== Tyrosine-protein kinase receptor (IGF1R) in Gallus gallus ==

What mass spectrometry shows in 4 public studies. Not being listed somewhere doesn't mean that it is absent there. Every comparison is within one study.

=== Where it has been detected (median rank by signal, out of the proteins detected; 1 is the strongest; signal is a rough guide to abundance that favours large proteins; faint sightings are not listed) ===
bursa of Fabricius (Gallus gallus with Reticuloendotheliosis virus)  rank 2900 of 5600 (1 study)
midbrain  rank 3200 of 5800 (1 study)
brain  rank 3700 of 6300 (1 study)

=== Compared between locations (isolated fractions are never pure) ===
Gallus gallus embryo cells | migrasomes (collagen) vs cell body | 2.4-fold higher (n=3)